NEFH (Neurofilament heavy), Bos taurus

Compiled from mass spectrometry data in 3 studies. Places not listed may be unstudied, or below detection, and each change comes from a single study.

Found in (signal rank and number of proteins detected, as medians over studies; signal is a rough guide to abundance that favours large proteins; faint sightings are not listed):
cerebral cortex  rank 57 of 1200 (1 study)
arcuate nucleus  rank 440 of 4300 (1 study)
myoblasts  rank 2200 of 4800 (1 study)

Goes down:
conventional differentiation medium vs undifferentiated myoblasts in myoblast medium — primary bovine myoblast lines derived from skeletal muscle and expanded in culture — 2.7x (n=2)